## Drosophila melanogaster Apt1 palmitoyl-protein hydrolase [C0PDF4]

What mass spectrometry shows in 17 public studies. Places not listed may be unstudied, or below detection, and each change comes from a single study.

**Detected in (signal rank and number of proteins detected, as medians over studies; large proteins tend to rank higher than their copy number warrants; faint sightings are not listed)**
- head; rank 390 of 5300 (3 studies, 190 to 430)
- testis; rank 480 of 5700 (1 study)
- larva; rank 470 of 5100 (2 studies, 410 to 520)
- S2R+ cells; rank 470 of 4200 (1 study)
- whole body; rank 580 of 4300 (2 studies, 510 to 650)
- prepupa; rank 860 of 6900 (1 study)
- embryo; rank 460 of 1600 (1 study)
- S2 cells (Drosophila melanogaster with Cricket paralysis virus); rank 520 of 1400 (1 study)
- S2 cells; rank 550 of 1400 (1 study)
- male accessory gland; rank 860 of 1500 (1 study)
- midgut; rank 920 of 1400 (3 studies, 900 to 1100)
- flight muscle; rank 1200 of 2200 (1 study)
- female reproductive tract; rank 1200 of 1700 (1 study)

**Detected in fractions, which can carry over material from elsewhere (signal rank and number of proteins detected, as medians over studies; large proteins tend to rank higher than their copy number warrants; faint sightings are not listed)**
- brain, mitochondria; rank 230 of 2000 (1 study)
- L2-4 cells, cytoplasm; rank 440 of 3300 (1 study)
- L2-4 cells, membranes; rank 660 of 3900 (1 study)
- L2-4 cells, soluble nuclear extract; rank 1100 of 3800 (1 study)

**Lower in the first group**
- fat body of third instar Drosophila melanogaster larvae | POLγ exonuclease-deficient mtDNA mutator vs tamas wild-type control | 2× (n=4)